Title: Microsomal glutathione S-transferase 2 (MGST2) in Homo sapiens (entries 1 to 183 of 367)

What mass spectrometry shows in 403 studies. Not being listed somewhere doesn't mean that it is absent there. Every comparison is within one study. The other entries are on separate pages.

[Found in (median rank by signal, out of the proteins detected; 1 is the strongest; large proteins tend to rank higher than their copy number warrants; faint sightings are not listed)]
* jejunal enteroids [rank 71 of 6700 (1 study)]
* jejunal enterocytes [rank 91 of 6200 (1 study)]
* jejunal mucosa [rank 100 of 6400 (1 study)]
* liver metastasis [rank 120 of 7000 (1 study)]
* NCI-H660 cells [rank 190 of 9500 (1 study)]
* intestinal organoid monolayers (Homo sapiens with microbial community) [rank 190 of 6300 (1 study)]
* exocrine pancreas [rank 180 of 5800 (2 studies, 140 to 220)]
* colon goblet cells [rank 220 of 6800 (1 study)]
* blood outgrowth endothelial cells [rank 240 of 8300 (1 study)]
* prostate cancer organoids [rank 240 of 7100 (1 study)]
* patient-derived tumoroids [rank 230 of 6600 (1 study)]
* 2-cell embryo [rank 250 of 6100 (1 study)]
* colorectal adenoma [rank 240 of 5200 (2 studies, 150 to 320)]
* endothelial colony forming cells [rank 300 of 8300 (1 study)]
* pancreatic islets [rank 300 of 6900 (1 study)]
* PSN1 cells [rank 340 of 8900 (1 study)]
* cardiac endothelial cells [rank 340 of 8400 (1 study)]
* lung endothelial cells [rank 340 of 8500 (1 study)]
* kidney endothelial cells [rank 350 of 8500 (1 study)]
* liver endothelial cells [rank 350 of 8400 (1 study)]
* LS174T cells [rank 300 of 6000 (1 study)]
* transplanted colon organoids [rank 270 of 4700 (1 study)]
* adrenal gland [rank 320 of 6300 (3 studies, 220 to 2100)]
* colon organoids [rank 360 of 7500 (1 study)]
* germinal vesicle oocytes [rank 320 of 6000 (1 study)]
* NIH:OVCAR-3 cells [rank 300 of 4900 (1 study)]
* microglia [rank 390 of 7200 (1 study)]
* KURAMOCHI cells [rank 330 of 5100 (1 study)]
* primary hepatocytes [rank 350 of 4900 (3 studies, 310 to 470)]
* aortic endothelial cells [rank 470 of 8600 (1 study)]
* LNCaP cells [rank 410 of 6400 (4 studies, 190 to 2300)]
* skeletal muscle [rank 300 of 3600 (6 studies, 240 to 910)]
* brain endothelial cells [rank 540 of 8500 (1 study)]
* 22Rv1 cells [rank 460 of 6000 (3 studies, 220 to 1200)]
* iPSC-derived macrophages [rank 480 of 6400 (2 studies, 250 to 710)]
* CaOV3 cells [rank 430 of 5000 (1 study)]
* SW1463 cells [rank 570 of 8600 (1 study)]
* temporal artery [rank 400 of 4200 (1 study)]
* stratum corneum [rank 370 of 3500 (1 study)]
* H441 cells [rank 550 of 7600 (3 studies, 290 to 1200)]
* KM12 cells [rank 530 of 6700 (1 study)]
* MEG-01 cells [rank 560 of 7300 (2 studies, 450 to 660)]
* H460 cells [rank 530 of 6500 (1 study)]
* CD4+ T cells [rank 580 of 7700 (2 studies, 520 to 650)]
* leukemic stem/progenitor cells [rank 610 of 7800 (1 study)]
* EBC-1 cells [rank 580 of 7100 (1 study)]
* bronchoalveolar lavage fluid [rank 470 of 4600 (1 study)]
* EA.hy926 cells [rank 620 of 7900 (2 studies, 320 to 920)]
* MKN45 cells [rank 360 of 2400 (1 study)]
* bile duct [rank 500 of 4600 (1 study)]
* myocardium [rank 580 of 6000 (1 study)]
* heart [rank 510 of 4200 (3 studies, 200 to 760)]
* bone marrow [rank 490 of 3800 (2 studies, 410 to 580)]
* skin organoid epidermis [rank 690 of 7100 (1 study)]
* HepG2 cells [rank 720 of 7200 (15 studies, middle half 110 to 1800)]
* K562 cells [rank 710 of 7000 (9 studies, middle half 440 to 1800)]
* kidney [rank 490 of 3200 (3 studies, 330 to 1800)]
* monocyte-derived macrophages [rank 660 of 5800 (3 studies, 390 to 2500)]
* HEK293 Flp-In cells [rank 810 of 8400 (1 study)]
* mobilized peripheral blood CD34+ cells [rank 810 of 8300 (1 study)]
* MV4-11 cells [rank 740 of 6700 (5 studies, 220 to 3900)]
* SK-N-BE(2) cells [rank 810 of 7600 (1 study)]
* amniotic fluid cells [rank 490 of 2700 (1 study)]
* right atrial appendage [rank 600 of 3900 (1 study)]
* IGROV1 cells [rank 690 of 5200 (1 study)]
* LPS141 cells [rank 800 of 6600 (1 study)]
* liver [rank 710 of 4800 (17 studies, middle half 290 to 910)]
* hepatocytes [rank 610 of 3500 (5 studies, 400 to 1200)]
* AML cells [rank 780 of 5700 (3 studies, 650 to 3700)]
* lung tumor [rank 940 of 6800 (2 studies, 170 to 1700)]
* OVSAHO cells [rank 800 of 5000 (1 study)]
* BE(2)-C cells [rank 990 of 7400 (1 study)]
* MCF10A cells [rank 990 of 7400 (3 studies, 460 to 2000)]
* MUTZ-3 cells [rank 770 of 4200 (1 study)]
* heart left ventricle [rank 780 of 4300 (2 studies, 360 to 1200)]
* soleus muscle [rank 840 of 4700 (2 studies, 380 to 1300)]
* SW480 cells [rank 1100 of 7400 (6 studies, 380 to 3100)]
* hepatocyte spheroids [rank 690 of 3100 (1 study)]
* skeletal muscle fibers [rank 540 of 1800 (3 studies, 390 to 810)]
* induced hepatocytes [rank 990 of 5900 (1 study)]
* Huh7 cells [rank 1100 of 6900 (9 studies, middle half 600 to 2200)]
* EGI-1 cells [rank 1000 of 5800 (1 study)]
* HUVEC [rank 1300 of 8500 (3 studies, 420 to 2100)]
* HMy2.C1R cells [rank 1200 of 7700 (1 study)]
* sperm [rank 1000 of 5000 (4 studies, 900 to 1400)]
* anterior lens capsule [rank 1100 of 5500 (1 study)]
* iPSC-derived microglia [rank 1100 of 5000 (2 studies, 380 to 1700)]
* NUGC-4 cells [rank 730 of 2300 (1 study)]
* appendix [rank 690 of 2000 (1 study)]
* AGS cells [rank 1100 of 5300 (3 studies, 670 to 2600)]
* THP-1 macrophages [rank 1200 of 5500 (3 studies, 750 to 2200)]
* liver sinusoidal endothelial cells [rank 1300 of 6800 (1 study)]
* AML blasts [rank 1200 of 5800 (2 studies, 110 to 2300)]
* head and neck squamous cell carcinoma tumor [rank 1500 of 9200 (1 study)]
* TT cells [rank 1400 of 8100 (1 study)]
* lung adenocarcinoma cells [rank 1300 of 7100 (2 studies, 460 to 2200)]
* Hs 766T cells [rank 840 of 2700 (1 study)]
* HepAD38 cells [rank 1100 of 4400 (1 study)]
* OCI-AML3 cells [rank 1000 of 4100 (1 study)]
* colorectal tumor [rank 1200 of 5100 (2 studies, 380 to 2000)]
* HEK293 cells [rank 1400 of 7300 (21 studies, middle half 750 to 2600)]
* colon mucosa [rank 1100 of 4600 (2 studies, 670 to 1600)]
* HaCaT cells [rank 1500 of 8400 (3 studies, 560 to 4100)]
* tonsil [rank 800 of 2200 (1 study)]
* HL-60 cells [rank 1300 of 5500 (2 studies, 860 to 1700)]
* ovarian tumor [rank 1500 of 7700 (2 studies, 440 to 2600)]
* trophectoderm-like cells [rank 1600 of 8600 (1 study)]
* small airway [rank 930 of 2600 (1 study)]
* epithelium overlying fibroblastic foci [rank 910 of 2500 (1 study)]
* neural stem cells [rank 1700 of 8400 (2 studies, 1100 to 2200)]
* C3A cells [rank 1100 of 3400 (1 study)]
* colon [rank 1200 of 4400 (4 studies, 690 to 2100)]
* iPSC-derived astrocytes [rank 1600 of 6900 (3 studies, 1500 to 4500)]
* epidermal keratinocytes [rank 1100 of 3400 (2 studies, 620 to 1600)]
* melanoma cells [rank 1700 of 7400 (1 study)]
* pancreas [rank 1600 of 6200 (3 studies, 1400 to 4300)]
* alveoli [rank 750 of 1400 (1 study)]
* anus [rank 1000 of 2600 (1 study)]
* blood neutrophils [rank 1300 of 3900 (8 studies, middle half 820 to 1700)]
* cardiac organoids [rank 1500 of 5200 (2 studies, 660 to 2300)]
* brain microvascular endothelial cells [rank 1400 of 4700 (4 studies, 720 to 2100)]
* KM12SM cells [rank 1700 of 6700 (1 study)]
* VCaP cells [rank 1600 of 6300 (2 studies, 320 to 2900)]
* OE19 cells [rank 1200 of 3200 (1 study)]
* honeycomb cyst airway [rank 1200 of 3500 (1 study)]
* cerebral organoids [rank 1800 of 7200 (2 studies, 1500 to 2000)]
* fibroblasts [rank 1400 of 4700 (2 studies, 1200 to 1600)]
* LS1034 cells [rank 1900 of 7900 (1 study)]
* blastocyst [rank 1600 of 5800 (1 study)]
* OVCAR-3 cells [rank 2000 of 8700 (2 studies, 1900 to 2100)]
* pancreatic tumor epithelium [rank 1200 of 3200 (1 study)]
* skin tumor [rank 1800 of 6500 (1 study)]
* Caco-2 cells [rank 1300 of 3400 (2 studies, 1000 to 1600)]
* liver spheroids [rank 830 of 1300 (1 study)]
* left ventricle [rank 1700 of 5300 (4 studies, 920 to 2800)]
* exocrine pancreas parenchyma [rank 1800 of 5900 (1 study)]
* LS180 cells [rank 2400 of 11000 (1 study)]
* peripheral blood leukocytes [rank 1500 of 4100 (1 study)]
* QBI-293 cells [rank 2000 of 7000 (1 study)]
* KM12C cells [rank 2000 of 6800 (1 study)]
* ME-1 cells [rank 1800 of 5800 (1 study)]
* HT-29 cells [rank 2200 of 8300 (4 studies, 490 to 4100)]
* lung [rank 2100 of 7300 (4 studies, 740 to 5300)]
* breast tumor [rank 1600 of 4500 (2 studies, 820 to 2400)]
* DU145 cells [rank 1900 of 6200 (2 studies, 1900 to 2000)]
* PC-3 cells [rank 2100 of 7200 (6 studies, 680 to 4700)]
* LX-2 cells [rank 2100 of 7300 (2 studies, 1100 to 3200)]
* thyroid gland [rank 1600 of 4100 (2 studies, 1100 to 2100)]
* oral squamous cell carcinoma [rank 1700 of 4600 (1 study)]
* monocytes [rank 1400 of 2800 (1 study)]
* nasal epithelium ALI culture (Homo sapiens with Severe acute respiratory syndrome coronavirus 2) [rank 1700 of 4300 (1 study)]
* iPSC-derived cardiomyocytes [rank 1800 of 4900 (2 studies, 1600 to 2000)]
* hepatic stellate cells [rank 2100 of 6400 (1 study)]
* peripheral blood leukemia cells [rank 1900 of 5600 (3 studies, 1800 to 2700)]
* interventricular septum [rank 1900 of 5400 (1 study)]
* nasal epithelium ALI culture [rank 1700 of 4300 (1 study)]
* U2OS cells [rank 2400 of 8100 (4 studies, 190 to 3800)]
* MOLM-13 cells [rank 2300 of 7600 (2 studies, 2000 to 2700)]
* macrophages [rank 1600 of 3600 (2 studies, 550 to 2700)]
* placental villi (Homo sapiens with Zika virus) [rank 1600 of 3200 (1 study)]
* placental villi [rank 1600 of 3200 (1 study)]
* MCF-7 cells [rank 2400 of 7400 (7 studies, 790 to 4300)]
* pancreatic ductal adenocarcinoma xenograft (Homo sapiens with Mus musculus) [rank 1500 of 2800 (1 study)]
* 3D bone model [rank 1600 of 3300 (1 study)]
* A549 cells [rank 2400 of 7400 (12 studies, middle half 820 to 3700)]
* monocytes (Homo sapiens with Zika virus) [rank 1500 of 2800 (1 study)]
* oocytes [rank 1200 of 1900 (1 study)]
* RERF-LC-KJ cells [rank 1600 of 3300 (1 study)]
* SNU-387 cells [rank 2200 of 6300 (2 studies, 1600 to 2900)]
* brain [rank 1900 of 4300 (2 studies, 1400 to 2300)]
* prostate cancer cells [rank 2700 of 8400 (2 studies, 1500 to 3800)]
* HepaRG cells [rank 1400 of 2400 (1 study)]
* HAP1 cells [rank 2600 of 7100 (5 studies, 980 to 5000)]
* esophagus [rank 2400 of 6000 (1 study)]
* PEO1 cells [rank 2400 of 6300 (1 study)]
* JHOC-5 cells [rank 2200 of 5100 (1 study)]
* kidney cortex [rank 2400 of 6200 (1 study)]
* SaOS-2 cells [rank 2300 of 5400 (2 studies, 470 to 4200)]
* sonicate fluid [rank 1700 of 2700 (1 study)]
* femoral artery [rank 1900 of 3600 (1 study)]
* iPSC-derived endothelial cells [rank 2600 of 6700 (1 study)]
* HEK293T cells [rank 2600 of 6400 (11 studies, middle half 1900 to 3500)]
* fibroblastic foci [rank 1700 of 2700 (1 study)]